## Snrpb – Small nuclear ribonucleoprotein-associated protein B in Mus musculus

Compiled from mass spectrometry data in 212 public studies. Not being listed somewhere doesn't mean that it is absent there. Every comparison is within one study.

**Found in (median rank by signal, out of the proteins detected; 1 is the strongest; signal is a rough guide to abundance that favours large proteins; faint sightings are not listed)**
  mIMCD3 cells	no. 160 of 5400 (1 study)
  MEF cells	no. 190 of 5100 (1 study)
  ovary	no. 230 of 6900 (2 studies, 140 to 320)
  thymus	no. 250 of 7900 (2 studies, 210 to 280)
  muscle stem cells	no. 240 of 6900 (1 study)
  pluripotent stem cells	no. 270 of 7000 (1 study)
  spinal cord macrophages	no. 300 of 8400 (1 study)
  CD8+ T cells	no. 290 of 6700 (7 studies, 120 to 880)
  testis	no. 320 of 8400 (3 studies, 140 to 1200)
  somites	no. 320 of 7500 (1 study)
  neural progenitor cells	no. 290 of 4000 (2 studies, 200 to 370)
  anterior presomitic mesoderm	no. 400 of 7500 (1 study)
  bone marrow	no. 380 of 6200 (3 studies, 220 to 1400)
  calvaria	no. 320 of 4600 (1 study)
  cytotoxic T cells	no. 430 of 6800 (2 studies, 410 to 450)
  posterior presomitic mesoderm	no. 460 of 7400 (1 study)
  pancreatic cancer cells	no. 460 of 7100 (1 study)
  Th2 cells	no. 470 of 7100 (1 study)
  T-cell blasts	no. 360 of 4100 (1 study)
  kidney glomerulus	no. 550 of 8800 (1 study)
  BMA3.1A7 cells	no. 440 of 5500 (1 study)
  J774A.1 cells	no. 460 of 5900 (1 study)
  forearm bone	no. 500 of 6400 (1 study)
  hepatoma cells	no. 610 of 8600 (1 study)
  Hepa 1-6 cells	no. 580 of 7800 (1 study)
  pelvis	no. 520 of 6100 (1 study)
  RAW264.7 cells	no. 520 of 5500 (2 studies)
  femur	no. 550 of 6200 (1 study)
  T cells	no. 480 of 4500 (2 studies, 340 to 610)
  spleen	no. 630 of 6600 (5 studies, 190 to 1800)
  round spermatids	no. 650 of 7000 (1 study)
  blood progenitor cells	no. 730 of 8300 (1 study)
  rod photoreceptors	no. 260 of 1100 (1 study)
  spermatocytes	no. 670 of 7000 (1 study)
  gastruloids	no. 580 of 5000 (1 study)
  Y1 cells	no. 500 of 3400 (1 study)
  immortalized macrophages	no. 610 of 4900 (1 study)
  GT1-7 cells	no. 560 of 3700 (1 study)
  CGR8 cells	no. 710 of 6000 (1 study)
  NIH-3T3 cells	no. 750 of 5700 (5 studies, 170 to 1100)
  embryonic stem cells	no. 740 of 5500 (12 studies, middle half 250 to 930)
  embryonic fibroblasts	no. 780 of 5900 (10 studies, middle half 460 to 820)
  immortalized bone marrow-derived macrophages	no. 740 of 5400 (2 studies, 490 to 1000)
  spermatogonia	no. 920 of 7300 (1 study)
  neuroblastoma tumor	no. 980 of 8200 (2 studies, 350 to 1600)
  retina	no. 760 of 4500 (8 studies, middle half 420 to 1000)
  lung	no. 950 of 6800 (8 studies, middle half 550 to 1700)
  quadriceps muscle	no. 760 of 4000 (1 study)
  hippocampal neurons	no. 1100 of 8000 (1 study)
  periodontal ligament	no. 280 of 500 (1 study)
  LSK hematopoietic stem and progenitor cells	no. 500 of 1500 (1 study)
  ML-1 cells	no. 1100 of 7000 (1 study)
  cortical GFP-negative cells	no. 820 of 3900 (2 studies, 780 to 870)
  intestinal crypt (Paneth cell-enriched)	no. 430 of 1000 (1 study)
  tenocytes	no. 1100 of 6200 (1 study)
  sublingual gland	no. 850 of 3900 (1 study)
  spinal cord	no. 1100 of 5300 (2 studies, 830 to 1300)
  B16-F10 cells	no. 1300 of 7400 (1 study)
  cone photoreceptors	no. 500 of 1100 (1 study)
  blood basophils	no. 940 of 3700 (1 study)
  Pfa1 embryonic fibroblasts	no. 700 of 1900 (1 study)
  intestinal villus	no. 520 of 1000 (1 study)
  alveolar type 2 cells	no. 1000 of 3700 (1 study)
  muscle	no. 980 of 3500 (1 study)
  monocytic MDSCs	no. 720 of 1900 (1 study)
  stomach	no. 1500 of 7700 (2 studies, 360 to 2600)
  submandibular gland	no. 1100 of 3900 (1 study)
  brainstem	no. 1200 of 5000 (2 studies, 780 to 1700)
  CLU177 cells	no. 1100 of 4100 (1 study)
  intestinal smooth muscle	no. 590 of 960 (1 study)
  colon (Mus musculus with Citrobacter rodentium)	no. 1300 of 4700 (1 study)
  kidney (Mus musculus with Mouse kidney parvovirus)	no. 880 of 2100 (1 study)
  cerebral cortex	no. 1600 of 6300 (5 studies, 1100 to 2800)
  subcutaneous adipose tissue	no. 1600 of 6200 (2 studies, 1500 to 1600)
  visceral adipose tissue	no. 1600 of 6300 (2 studies, 1500 to 1600)
  kidney	no. 1500 of 5600 (8 studies, middle half 1200 to 2100)
  bone marrow-derived macrophages	no. 1400 of 5100 (5 studies, 700 to 3300)
  brain	no. 1600 of 6300 (14 studies, middle half 970 to 2400)
  dorsal root ganglion	no. 1600 of 6600 (2 studies, 1400 to 1800)
  hippocampus	no. 1400 of 4800 (19 studies, middle half 1100 to 1700)
  BV-2 cells	no. 1700 of 6100 (2 studies, 870 to 2500)
  glomeruli	no. 2100 of 9700 (1 study)
  hepatocellular carcinoma tumor	no. 770 of 1100 (1 study)
  embryo head	no. 2100 of 7400 (1 study)
  hypothalamus	no. 2000 of 6300 (3 studies, 1800 to 3100)
  dorsal root ganglion macrophages	no. 1100 of 1900 (1 study)
  prostate	no. 1400 of 3100 (2 studies, 1100 to 1800)
  hepatocytes	no. 2200 of 7100 (2 studies, 1700 to 2700)
  frontal cortex	no. 1700 of 4200 (1 study)
  small intestine	no. 1900 of 5200 (1 study)
  superior mesenteric artery	no. 1300 of 2400 (1 study)
  TtT/GF cells	no. 1200 of 2000 (1 study)
  Th17 cells	no. 1900 of 4600 (2 studies, 490 to 3300)
  MH22a cells	no. 2200 of 6300 (1 study)
  hippocampal graft (Homo sapiens with Mus musculus)	no. 2500 of 7600 (1 study)
  corpus callosum	no. 2100 of 5100 (2 studies, 1300 to 2900)
  fibroblasts	no. 2700 of 7900 (1 study)
  sperm	no. 2100 of 4600 (2 studies, 1800 to 2300)
  thalamus	no. 2900 of 8800 (1 study)
  lens fiber cells	no. 1600 of 2400 (1 study)
  striatum	no. 3000 of 7800 (3 studies, 2700 to 3200)
  colon epithelial cells	no. 2800 of 6800 (1 study)
  mini-oocytes	no. 2600 of 6000 (1 study)
  primary neurons	no. 3300 of 9200 (1 study)
  large intestine	no. 3100 of 7300 (1 study)
  NSC-34 cells	no. 2900 of 6300 (1 study)
  inhibitory forebrain neurons	no. 2300 of 3800 (1 study)
  N9 microglia	no. 3000 of 6300 (1 study)
  gonadal white adipocytes	no. 3300 of 7600 (1 study)
  prefrontal cortex	no. 3000 of 5500 (2 studies, 2500 to 3400)
  gonadal adipose tissue	no. 3300 of 6400 (1 study)
  subcutaneous white adipose tissue	no. 3300 of 6100 (1 study)
  midbrain	no. 3100 of 5100 (1 study)
  podocytes	no. 3800 of 7400 (1 study)
  neural stem cells	no. 3300 of 5200 (2 studies, 880 to 5800)
  cortical astrocytes	no. 3900 of 6500 (1 study)
  forebrain	no. 4900 of 7600 (1 study)
  cortex	no. 4600 of 6700 (1 study)

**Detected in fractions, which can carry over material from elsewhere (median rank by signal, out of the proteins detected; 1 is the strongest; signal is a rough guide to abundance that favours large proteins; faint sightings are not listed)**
  hepatic stellate cells, membranes	no. 88 of 3900 (1 study)
  small intestinal epithelial cells, membranes	no. 120 of 6400 (1 study)
  pluripotent stem cells, chromatin	no. 190 of 5600 (1 study)
  small intestinal epithelial cells, cytosol	no. 190 of 4900 (1 study)
  embryonic stem cells, nucleus	no. 240 of 6700 (1 study)
  bone marrow, cytoplasm	no. 260 of 7300 (1 study)
  bone marrow neutrophils, neutrophil extracellular traps	no. 210 of 4600 (1 study)
  bone marrow neutrophils, neutrophil extracellular traps (Mus musculus with SFTS virus)	no. 220 of 4200 (1 study)
  embryonic stem cells, nuclear extract	no. 210 of 2700 (1 study)
  mesothelial cells, membranes	no. 330 of 6000 (1 study)
  bone marrow, membranes	no. 400 of 8500 (1 study)
  mesothelial cells, cytosol	no. 290 of 4200 (1 study)
  forebrain excitatory neurons, nucleus	no. 210 of 2100 (1 study)
  hepatic stellate cells, cytosol	no. 270 of 3100 (1 study)
  gonadal white adipocytes, culture medium	no. 450 of 6900 (1 study)
  embryonic stem cells, chromatin	no. 680 of 6100 (2 studies, 200 to 1100)
  cortical neurons, membranes	no. 400 of 2100 (1 study)
  pancreas, soluble fraction	no. 710 of 4000 (1 study)
  GT1-7 cells, mitochondria	no. 790 of 3400 (1 study)
  embryonic stem cells, cytosol	no. 830 of 3300 (1 study)
  liver, nuclear extract	no. 1300 of 6500 (1 study)
  kidney, nuclear extract	no. 1400 of 7200 (1 study)
  cerebral cortex, cytosol	no. 1500 of 8200 (1 study)
  liver, membranes	no. 970 of 3400 (1 study)
  T-cell blasts, exosomes	no. 990 of 3500 (1 study)
  hippocampus, cytosol	no. 1500 of 7800 (1 study)
  stem cells, chromatin	no. 1100 of 4300 (1 study)
  lung, nuclear extract	no. 1600 of 7400 (1 study)

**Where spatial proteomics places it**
  nucleus	liver, RAW264.7 cells

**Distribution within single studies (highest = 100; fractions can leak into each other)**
  bone marrow 100, spleen 80, small intestine 76, lung 57, down to liver 24
  paw skin 100, dorsal root ganglion 82, dorsal spinal cord 42
  fractions of neural stem cells: nucleus 100, cytosol 48, whole 37
  fractions of 4T1 cells: large extracellular vesicles 100, 2800 g pellet 99, small extracellular vesicles 87, blebbisomes 27, down to motile vesicles 14

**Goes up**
  decellularized extracellular matrix of colon from mice | DSS colitis day 38 vs healthy | 1.8x (n=5)
  liver of C57BL/6N-background mice | Apc/Smad4 intestinal cancer cachexia vs wild-type littermates, females | 1.4x (n=2)
  liver of C57BL/6N-background mice | Apc/Smad4 intestinal cancer cachexia vs wild-type littermates, males | 1.4x (n=2)

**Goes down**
  splenic B cells from Cd23-cre mice activated for 24 h on CD40L-expressing feeder cells with IL-4 | Eif4a1 knockout vs wild type | 2.1x (n=3)
  B cells purified from lymph nodes of adult C57BL/6 mice | anti-CD40 + IL-4 (40 h) vs naive | 1.5x (n=3)
  B cells purified from lymph nodes of adult C57BL/6 mice | anti-IgM + IL-4 (40 h) vs naive | 1.6x (n=3)
  brain of C57BL/6J mice | 4 weeks vs 1 week of age | 1.6x (n=9)
  kidney of C57BL/6J mice | 4 weeks vs 1 week of age | 1.7x (n=10)
  islets of Langerhans from young adult mice | beta-cell Atg7 knockout vs littermate control | 1.3x (n=3)

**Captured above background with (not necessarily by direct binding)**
  beta-TC3 mouse pancreatic beta cells | SMNDC1 pull-down vs control pull-down | quantified only in SMNDC1 IP (n=2)
  biotin-poly-dG (15-mer) pull-downs from brain lysate of 16-week-old C57BL/6J mice vs biotin-poly-dA (15-mer) pull-downs from brain lysate of 16-week-old C57BL/6J mice | poly-dG pull-down vs poly-dA pull-down | 25x (n=2)
  brain tissue of wild-type and R6/2 Huntington's disease model mice, co-immunoprecipitation | anti-RBM5 mouse antibody pull-down vs no-antibody control, wild type | 2.4x (n=4)
  brain tissue of wild-type and R6/2 Huntington's disease model mice, co-immunoprecipitation | anti-RBM5 rabbit antibody pull-down vs no-antibody control, wild type | 2.9x (n=4)
  streptavidin pull-downs with biotinylated RNA oligonucleotides from lysate of mouse NSC-34 cells | Biotin-pd7SK pull-down vs scrambled Biotin-scr control | 9.7x (n=3)
  anti-CHD1 pull-downs of crosslinked chromatin from mouse prostate adenocarcinoma epithelial cells vs anti-IgG pull-downs of crosslinked chromatin from mouse prostate adenocarcinoma epithelial cells | CHD1 antibody pull-down vs IgG control pull-down | 3.9x (n=2)

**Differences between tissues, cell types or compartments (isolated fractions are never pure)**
  extracellular vesicles from mouse 4T1 breast cancer cells | MoVes vs small EVs | 5.6x lower (n=3)
  extracellular vesicles from mouse 4T1 breast cancer cells | MoVes vs large EVs | 8.3x lower (n=3)
  Mus musculus | dorsal spinal cord vs dorsal root ganglia | 1.8x lower (n=6)
  Mus musculus nuclear extract | kidney vs liver, ZT7 | 1.9x lower (n=3)
  Mus musculus membranes | lung vs liver | 1.9x higher (n=3)
  Mus musculus nuclear extract | lung vs liver, ZT7 | 2.6x lower (n=3)
  mouse neural stem cells | nucleus vs whole cell input | 2.7x higher (n=4)
  mouse neural stem cells | nucleus vs cytosol | 2x higher (n=4)
  Mus musculus T-cell blasts | TIS vs parental cell lysate | 8.8x lower (n=3)
  Mus musculus T-cell blasts | exosomes vs parental cell lysate | 2.2x lower (n=3)
  Mus musculus T-cell blasts | TIS vs parental cell lysate | 4x lower (n=3)
  Mus musculus T-cell blasts | exosomes vs parental cell lysate | 2.7x lower (n=3)